**I79_007504, Glutathione synthetase in Cricetulus griseus**

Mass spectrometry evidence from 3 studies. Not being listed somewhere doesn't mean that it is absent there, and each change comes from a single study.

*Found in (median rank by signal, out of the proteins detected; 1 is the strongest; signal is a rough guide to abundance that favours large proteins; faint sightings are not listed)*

  CHO cells [rank 43 of 1100 (1 study)]
  V79 cells [rank 90 of 2200 (1 study)]

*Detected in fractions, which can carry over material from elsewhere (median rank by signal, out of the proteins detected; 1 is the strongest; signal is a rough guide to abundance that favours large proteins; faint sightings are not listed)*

  CHO cells, subcellular fractions pooled [rank 300 of 4600 (1 study)]